Translation initiation factor eIF2 subunit beta (SUI3) in Candida albicans

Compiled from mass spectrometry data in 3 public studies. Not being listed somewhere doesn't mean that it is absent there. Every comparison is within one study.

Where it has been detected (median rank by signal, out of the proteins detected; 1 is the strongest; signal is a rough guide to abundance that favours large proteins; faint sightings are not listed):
cultured cells: no. 540 of 3800 (2 studies, 460 to 620)
bone marrow-derived macrophages (Mus musculus with Candida albicans): no. 2300 of 9300 (1 study)

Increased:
Spider medium vs YNB minimal medium — Candida albicans SC5314 cells — 1.5x (n=4)